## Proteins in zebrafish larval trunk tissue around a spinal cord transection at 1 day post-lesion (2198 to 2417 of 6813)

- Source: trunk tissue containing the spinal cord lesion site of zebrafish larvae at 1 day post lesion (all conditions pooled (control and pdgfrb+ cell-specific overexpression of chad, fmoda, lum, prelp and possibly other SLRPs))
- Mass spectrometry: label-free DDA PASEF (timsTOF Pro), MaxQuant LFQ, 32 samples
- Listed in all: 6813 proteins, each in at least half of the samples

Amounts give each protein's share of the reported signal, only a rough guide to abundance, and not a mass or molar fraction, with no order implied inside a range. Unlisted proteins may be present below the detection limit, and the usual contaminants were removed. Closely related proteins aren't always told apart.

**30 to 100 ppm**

| symbol | accession | protein name |
| --- | --- | --- |
| abcb7 | E7F6F7 | Iron-sulfur clusters transporter ABCB7, mitochondrial |
| abhd14b | Q7T387 | Abhydrolase domain-containing 14B |
| acsl4b | A5WV16 | Acyl-CoA synthetase long chain family member 4b |
| aebp1b | F1RAC0 | Inactive carboxypeptidase-like protein X2 isoform X1 |
| aglb | A0A0R4IH04 | 4-alpha-glucanotransferase |
| ahsa1a | Q5RIK5 | AHA1, activator of heat shock protein ATPase homolog 1a |
| akap1b | F1RBY1 | A kinase (PRKA) anchor protein 1b |
| akap8l | A0A0H2UKW6 | A kinase (PRKA) anchor protein 8-like |
| ankfy1 | A2CER9 | Ankyrin repeat and FYVE domain-containing 1 |
| ap1m1 | A0A0R4IRS1 | AP-1 complex subunit mu-1 |
| arhgap17b | F1R6L8 | Rho GTPase-activating protein 17b |
| atp1b4 | E7F9R1 | Sodium/potassium-transporting ATPase subunit beta |
| atpaf2 | A3KP55 | ATP synthase mitochondrial F1 complex assembly factor 2 |
| baz1b | A2BIL7 | Tyrosine-protein kinase BAZ1B |
| birc6 | X1WF03 | Baculoviral IAP repeat-containing 6 |
| brd4 | F1R5H6 | Bromodomain-containing protein 4 |
| bxdc2 | A0A0R4IBJ2 | Brix domain-containing protein 2 |
| cab39l1 | F1QQD3 | Calcium-binding protein 39,-like 1 |
| camk2d1 | Q6DEH3 | Calcium/calmodulin-dependent protein kinase type II delta 1 chain |
| capn1a | B8A6G0 | Calpain 1, (mu/I) large subunit a |
| cars | E7FDV9 | Cysteinyl-tRNA synthetase |
| caska | B3DH78 | Calcium/calmodulin-dependent serine protein kinase a |
| casp3b | F1Q7K7 | Caspase 3, apoptosis-related cysteine peptidase b |
| cbx1a | F1QM86 | Cbx1a protein |
| cd2ap | F1R1N9 | CD2-associated protein |
| cdc5l | E9QIC1 | CDC5 cell division cycle 5-like (S. pombe) |
| CH211-232P17.2-001 | A3KPN2 | Novel protein similar to vertebrate pentaxin-related |
| chchd3a | A0A0R4IUL1 | Coiled-coil-helix-coiled-coil-helix domain-containing 3a |
| clpxa | Q66HW5 | Caseinolytic mitochondrial matrix peptidase chaperone subunit Xa |
| cops2 | Q6IQT4 | COP9 signalosome complex subunit 2 |
| cops7a | F6PBL6 | COP9 constitutive photomorphogenic homolog subunit 7A |
| coq6 | F1RAX8 | Ubiquinone biosynthesis monooxygenase COQ6, mitochondrial |
| coq7 | F1QW05 | 5-demethoxyubiquinone hydroxylase, mitochondrial |
| cpne3 | F1Q9D2 | Copine III |
| cpt1a | Q1MTA9 | Carnitine O-palmitoyltransferase |
| cratb | A3KPZ2 | Carnitine O-acetyltransferase b |
| crtap | Q1L8P0 | Cartilage-associated protein |
| csad | Q5U3I6 | Csad protein |
| csrp1a | Q6NZV4 | Cysteine and glycine-rich protein 1 |
| ctps1 | Q6PEI7 | CTP synthase 1 |
| cul3b | F6NVK8 | Cullin 3a |
| cyp3c1 | F1QPC1 | Cytochrome P450, family 3, subfamily c, polypeptide 1 |
| dap3 | F1R4V5 | Death-associated protein 3 |
| dctn1a | F1R0W9 | Dynactin subunit 1 |
| ddx21 | A0A2R9YJN8 | RNA helicase |
| desmb | F1QK59 | Desmin b |
| dhdh | Q642M9 | Trans-1,2-dihydrobenzene-1,2-diol dehydrogenase |
| dye | Q7ZU29 | Nuclear pore complex protein Nup93 |
| ebna1bp2 | Q6DRD0 | EBNA1-binding protein 2 |
| edc4 | Q1LUT1 | Enhancer of mRNA-decapping protein 4 |
| eif3ja | F8W3K1 | Eukaryotic translation initiation factor 3 30 kDa subunit |
| emc10 | A7E2M3 | ER membrane protein complex subunit 10 |
| emd | E9QIK0 | LEM domain-containing protein |
| esyt1b | F6NZP4 | Extended synaptotagmin-like protein 1b |
| faf1 | B0UXY9 | Fas (TNFRSF6)-associated factor 1 |
| fdxr | E7FB58 | NADPH:adrenodoxin oxidoreductase, mitochondrial |
| fermt1 | E9QBZ4 | Fermitin family member 1 |
| fnta | A1L1V1 | Farnesyltransferase, CAAX box, alpha |
| fundc2 | A0A0R4ITL8 | Fun14 domain-containing 2 |
| gfm1 | Q08BB1 | Elongation factor G, mitochondrial |
| glod4 | A8E5F3 | Glyoxalase domain-containing protein 4 |
| gmppaa | Q6GMK8 | Mannose-1-phosphate guanylyltransferase regulatory subunit alpha-A |
| golga7 | A8E5H4 | Golgin A7 |
| grsf1 | F8W4V6 | G-rich RNA sequence-binding factor 1 |
| gyg1b | Q6IQP1 | Glycogenin 1b |
| hip1 | F1R6L2 | Huntingtin-interacting protein 1 |
| hmgb3a | F1QGP8 | High mobility group box 3a |
| hnrnpr | A0A0R4ITI5 | Heterogeneous nuclear ribonucleoprotein R |
| hsp70.3 | Q6PH56 | Heat shock cognate 70-kd protein, tandem duplicate 3 |
| htatip2 | Q90Z77 | HIV-1 Tat interactive protein 2 |
| id:ibd3446 | Q6DBR7 | Uncharacterized protein LOC445063 |
| igf1rb | A0A2R8Q206 | Tyrosine-protein kinase receptor |
| im:7160392 | F1QY25 | Uncharacterized protein LOC553299 |
| inpp5d | E9QIN2 | Phosphatidylinositol-3,4,5-trisphosphate 5-phosphatase |
| ist1 | F1R0S8 | IST1 homolog |
| itga2.2 | F1QC06 | Integrin, alpha 2 (CD49B, alpha 2 subunit of VLA-2 receptor), tandem duplicate 2 |
| kif5ba | F1R5M2 | Kinesin-like protein |
| l2hgdh | B8A6D3 | L-2-hydroxyglutarate dehydrogenase |
| lima1a | A0A0G2KJM7 | LIM domain and actin-binding 1a |
| lman2lb | F2Z4T7 | Lectin, mannose-binding 2-like b |
| LOC100330353 | F1QWE6 | Plakophilin 3b |
| LOC100332784 | E7FCP7 |  |
| lratb.1 | A0A0R4IX64 | Si:ch73-132f6.5 |
| lrrc59 | Q6NWG1 | Leucine-rich repeat-containing protein 59 |
| lsp1b | A0A0G2KYR2 | Lymphocyte-specific protein 1 b |
| man2c1 | X1WCE5 | Alpha-mannosidase |
| mao | Q6NSN2 | Amine oxidase [flavin-containing] |
| mki67 | E7F3N4 | Marker of proliferation Ki-67 |
| mob4 | Q6DH28 | MOB family member 4, phocein |
| mrc1a | A0A0R4INM0 | Mannose receptor, C type 1a |
| mri1 | A9JRE2 | Methylthioribose-1-phosphate isomerase |
| mroh1 | E7F6I0 | Maestro heat-like repeat family member 1 |
| mrpl10 | Q5BJB7 | Large ribosomal subunit protein uL10m |
| mrpl37 | B0UYI3 | Mitochondrial ribosomal protein L37 |
| mrps27 | F1RDR2 | Mitochondrial ribosomal protein S27 |
| mrto4 | F1QTS9 | Ribosome assembly factor mrt4 |
| msi2b | Q7SXT6 | Musashi RNA-binding protein 2b |
| mtpap | E7FEW2 | Mitochondrial poly(A) polymerase |
| myo18aa | A0A0R4J7R2 | Myosin XVIIIAa |
| myo9b | E9QDU2 | Myosin IXb |
| nat10 | A5WVQ0 | RNA cytidine acetyltransferase |
| ndufb11 | Q1LYN0 | Complex I-ESSS |
| ndufb7 | Q6P6E5 | Complex I-B18 |
| nedd8 | F1QMF9 | Ubiquitin-like protein NEDD8 |
| nenf | F1R378 | Neudesin neurotrophic factor |
| nit2 | Q4VBV9 | Omega-amidase NIT2 |
| nolc1 | B8JIY2 | Nucleolar and coiled-body phosphoprotein 1 |
| nos1 | A0A0R4IQG7 | Nitric oxide synthase |
| npc1 | A0A0R4IZV0 | Niemann-Pick disease, type C1 |
| npm3 | Q5BLA5 | Nucleophosmin/nucleoplasmin, 3 |
| nrbp1 | Q5SNQ3 | Nuclear receptor-binding protein 1 |
| nrd1a | B0S6B9 | Nardilysin a (N-arginine dibasic convertase) |
| nsun2 | A5PMI3 | NOL1/NOP2/Sun domain family member 2 |
| nudcd1 | Q503C8 | NudC domain-containing protein 1 |
| odf2a | E7F186 | Outer dense fiber of sperm tails 2a |
| osgep | Q5RHZ6 | tRNA N6-adenosine threonylcarbamoyltransferase |
| otos | A0A286Y9F3 | Otospiralin |
| pcxb | F1QYZ6 | Pyruvate carboxylase |
| pdcl3 | Q6P268 | Phosducin-like protein 3 |
| pfdn2 | Q1JPY6 | Prefoldin subunit 2 |
| pfdn6 | Q7SX94 | Prefoldin subunit 6 |
| picalma | F1QKW9 | Phosphatidylinositol-binding clathrin assembly protein a |
| pigo | E9QI13 | GPI ethanolamine phosphate transferase 3 |
| plcd1b | F1R8S3 | Phosphoinositide phospholipase C |
| plxnb2a | F1QBC0 | Plexin b2a |
| polr2a | A0A0R4IMS9 | DNA-directed RNA polymerase subunit |
| ppm1bb | Q5U386 | Protein-serine/threonine phosphatase |
| ppm1g | F1QJE5 | Protein phosphatase, Mg2+/Mn2+-dependent, 1G |
| ppp2r2aa | X1WDS4 | Serine/threonine-protein phosphatase 2A 55 kDa regulatory subunit B |
| ppp2r5eb | Q7ZUQ2 | Serine/threonine protein phosphatase 2A regulatory subunit |
| prkacaa | A3KMS9 | cAMP-dependent protein kinase |
| prkdc | E7F4J7 | DNA-dependent protein kinase catalytic subunit |
| prmt3 | A0A2R8QI13 | Protein arginine methyltransferase 3 |
| prpf3 | A0A0R4IL44 | Pre-mRNA-splicing factor 3 |
| prpsap2 | Q803V2 | Phosphoribosyl pyrophosphate synthetase-associated protein 2 |
| prss16 | F1Q7G9 | Serine protease 16 |
| psat1 | Q803I7 | Phosphoserine aminotransferase |
| ptges3a | Q7SZQ8 | Prostaglandin E synthase 3a (cytosolic) |
| ptpn6 | E7F3D4 | Tyrosine-protein phosphatase non-receptor type |
| pycr1a | Q6P971 | Pyrroline-5-carboxylate reductase |
| qkia | Q6P0D0 | Protein quaking-A |
| rab11a | Q5U3E1 | Novel protein similar to vertebrate Ras family |
| rcc1 | Q6NY65 | Regulator of chromosome condensation 1 |
| rhbg | Q7T070 | Ammonium transporter Rh type B |
| rint1 | Q5RGZ9 | RAD50 interactor 1 |
| rock2b | F1R417 | Rho-associated protein kinase |
| rpia | B8JI15 | Ribose-5-phosphate isomerase |
| rpl7l1 | Q6PFJ0 | Ribosomal protein L7-like 1 |
| rps27l | A0A0R4IYD0 | 40S ribosomal protein S27 |
| rtn4ip1 | Q7T3C7 | NAD(P)H oxidoreductase RTN4IP1, mitochondrial |
| ryr1a | F1QCK4 | Ryanodine receptor 1 |
| scp2b | Q5XJS3 | Sterol carrier protein 2b |
| scpep1 | B0S7K7 | Carboxypeptidase |
| sec22ba | Q7ZV15 | Vesicle-trafficking protein SEC22b-A |
| sec23b | F1R7W8 | Protein transport protein SEC23 |
| sfxn2 | Q6NYD2 | Sidoreflexin |
| si:ch211-149e23.3 | F1R692 | Ribosomal RNA-processing protein 8 |
| si:ch211-198b21.5 | F1QT86 | Collagen, type V, alpha 2a |
| si:ch211-1a19.3 | A0A0R4IVF2 | Rho GTPase-activating protein gacN |
| si:ch211-51c14.1 | F1R2D9 | Protein kinase C and casein kinase substrate in neurons protein 3 |
| si:dkey-102c8.3 | Q1LXF9 | Si:dkey-102c8.3 |
| si:dkey-27b3.2 | E7FGM1 | Si:dkey-27b3.2 |
| si:dkey-46g23.2 | E7FFZ3 | Si:dkey-46g23.2 |
| si:dkey-56m19.5 | A0A140LG11 | Si:dkey-56m19.5 |
| si:dkey-88e18.8 | A0A0R4ISE0 | Si:dkey-88e18.8 |
| si:zfos-411a11.2 | A0A0R4IKH1 | Cytochrome P450, family 2, subfamily Y, polypeptide 3 |
| slc12a2 | A0A0G2KTI4 | Solute carrier family 12 member 2 |
| slc25a32b | Q1LVL5 | Solute carrier family 25 member 32b |
| smc1al | Q6DRM9 | Structural maintenance of chromosomes protein |
| smdt1 | A0A2R8QEJ8 | Essential MCU regulator, mitochondrial |
| snap25a/snap25b | Q5TZ66 | Synaptosomal-associated protein 25-A |
| snx5 | Q6DI32 | Sorting nexin |
| spryd4 | Q6DGK7 | SPRY domain-containing 4 |
| srrt | Q66I22 | Serrate RNA effector molecule homolog |
| ssbp1 | B8A5I7 | Single-stranded DNA-binding protein, mitochondrial |
| ssr3 | Q7ZUR5 | Signal sequence receptor subunit gamma |
| stk26 | B1WB98 | Serine/threonine protein kinase 26 |
| strn | A1L1U1 | Striatin, calmodulin-binding protein |
| stxbp2 | F1RAE9 | Syntaxin-binding protein 2 |
| supt5h | Q9DDT5 | Transcription elongation factor SPT5 |
| svild | A0A0R4ICW1 | Supervillin d |
| tbca | Q7ZV25 | Tubulin-specific chaperone A |
| tbck | E7F1V3 | TBC1 domain-containing kinase |
| tdh | Q6P3J8 | L-threonine dehydrogenase |
| thbs4b | Q8JGW0 | Thrombospondin-4-B |
| tial1 | Q7SXQ1 | TIA1 cytotoxic granule-associated RNA-binding protein-like 1 |
| timm10 | Q6DI06 | Mitochondrial import inner membrane translocase subunit Tim10 |
| tjp1b | E7FE08 | Tight junction protein 1b |
| tmed9 | Q561X2 | Tmed9 protein |
| tomm40l | Q6NWH3 | Translocase of outer mitochondrial membrane 40 homolog,-like |
| tpp1 | F8W2M8 | Tripeptidyl-peptidase 1 |
| trmt112 | Q503F3 | Multifunctional methyltransferase subunit TRM112-like protein |
| tsn | Q4V9N1 | Component 3 of promoter of RISC |
| tuba2 | Q6P972 | Tubulin alpha chain |
| tubb1 | E7FC32 | Tubulin beta chain |
| tubg1 | Q7ZVM5 | Tubulin gamma chain |
| u2af2a | E7F8Y4 | U2 snRNP auxiliary factor large subunit |
| ube2ib | Q9DDJ0 | SUMO-conjugating enzyme UBC9-B |
| ube3a | A0A2R8RIT0 | Ubiquitin protein ligase E3A |
| ubxn1 | Q6NXA9 | UBX domain-containing protein 1 |
| ufc1 | Q6DEN0 | Ubiquitin-fold modifier-conjugating enzyme 1 |
| ugt5a1 | F1RE59 | UDP-glucuronosyltransferase |
| unm_hu7910 | A0A2R8QJF6 | Un-named hu7910 |
| upf1 | F1RCY6 | Regulator of nonsense transcripts 1 |
| usp4 | E7EZD6 | Ubiquitinyl hydrolase 1 |
| usp9 | Q4FE55 | Ubiquitinyl hydrolase 1 |
| vil1 | F1QVU3 | Villin-1 |
| vps26a | Q6TNP8 | Vacuolar protein sorting-associated protein 26A |
| vps53 | F6P6T6 | Vacuolar protein sorting-associated protein 53 homolog |
| wasf2 | Q1LVV3 | Wiskott-Aldrich syndrome protein family member |
| wu:fb95e10 | A0A2R8Q5A6 | DUF4596 domain-containing protein |
| xrn2 | A0A0R4ISJ3 | 5-3 exoribonuclease |
| yes1 | A1A5H8 | Tyrosine-protein kinase yes |
| ythdf1 | Q802Z0 | YTH N(6)-methyladenosine RNA-binding protein 1 |
| zc3h7b | E7F4T4 | Zinc finger CCCH-type-containing 7Bb |
| zgc:101858 | A2BF91 |  |
| zgc:55262 | F1QI24 | Calcium-activated neutral proteinase 1 |
| zgc:63587 | Q7SY26 | Uncharacterized protein LOC393431 |
| zw10 | F1QYH5 | Zw10 kinetochore protein |
| zyx | F1QC03 | Zyxin |